## Homo sapiens PPARG – Peroxisome proliferator-activated receptor gamma

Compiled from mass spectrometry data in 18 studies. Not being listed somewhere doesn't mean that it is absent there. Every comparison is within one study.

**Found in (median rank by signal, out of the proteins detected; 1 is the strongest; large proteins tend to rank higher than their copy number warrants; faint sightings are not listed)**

HPAC cells: rank 3300 of 6100 (1 study)
PC-3 cells: rank 5200 of 9000 (1 study)
MDA-MB-231 cells: rank 6200 of 9400 (1 study)
PSN1 cells: rank 6100 of 8900 (1 study)
HT-29 cells: rank 6300 of 9400 (2 studies, 6100 to 6500)

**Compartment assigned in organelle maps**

nucleus: NCI-H2009 cells

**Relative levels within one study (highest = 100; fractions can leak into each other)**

HPAC cells 100, AsPC-1 cells 16, MIA PaCa-2 cells 13, SW1990 cells 2

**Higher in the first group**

doxycycline-induced EWSR1-ERG knockdown vs untreated — human EW-3 Ewing sarcoma cells with doxycycline-inducible EWSR1-ERG shRNA — 1.5× (n=3)
replicative senescence vs proliferative, both treated with 8 uM Bortezomib for 4 h — human IMR90 lung fibroblasts — 1.8× (n=4)
8 uM Bortezomib (4 h) vs untreated, senescent cells — human IMR90 lung fibroblasts — 2.6× (n=4)
hypoxia vs normoxia, both at pH 7.4 — human SW1222 colorectal cancer cells — 1.7× (n=3)
hypoxia vs normoxia, both at pH 6.4 — human SW1222 colorectal cancer cells — 1.8× (n=3)
reconditioning with whole blood vs decellularized — tissue-engineered human veins — 2.4× (n=15)

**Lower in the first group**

RMC-7977 (168 h) vs DMSO — human PANC-1 pancreatic cancer cells — 1.7× (n=3)
5 uM brequinar (7 days) vs DMSO — human PaTu-8902 pancreatic cancer cells — 1.3× (n=3)
β-boswellic acid (50 µM, 48 h) vs untreated — human PC-3 prostate cancer cells — 1.7× (n=3)
rosiglitazone vs DMSO (8 days) — in vitro differentiated human SGBS adipocytes — 1.6× (n=3)
10 µM TBBPA vs DMSO (8 days) — in vitro differentiated human SGBS adipocytes — 3× (n=4)
10 µM TCBPA vs DMSO (8 days) — in vitro differentiated human SGBS adipocytes — 2.1× (n=4)

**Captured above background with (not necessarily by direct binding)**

x-alk-IAA probe with UV vs DMSO vehicle — neutravidin pull-downs of clicked probe-labeled proteins from human epithelial cancer cells — quantified only in x-alk-IAA UV (n=4)
x-alk-IAA probe with UV vs without UV — neutravidin pull-downs of clicked probe-labeled proteins from human epithelial cancer cells — quantified only in x-alk-IAA UV (n=4)
C/EBPα p42-BirA vs BirA alone — neutravidin pull-downs of biotinylated proteins from human NB4 cells expressing BirA ligase — quantified only in p42-BirA (n=8)

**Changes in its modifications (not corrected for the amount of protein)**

S112 phosphorylation (P37231): 10% serum (10 min) vs untreated — human cardiac myocytes (HCM) in culture — 2.7× higher (n=4)
S112 phosphorylation (P37231): 2 µM rosiglitazone vs solvent control — differentiated human SGBS adipocytes at day 12 — 22× higher (n=4)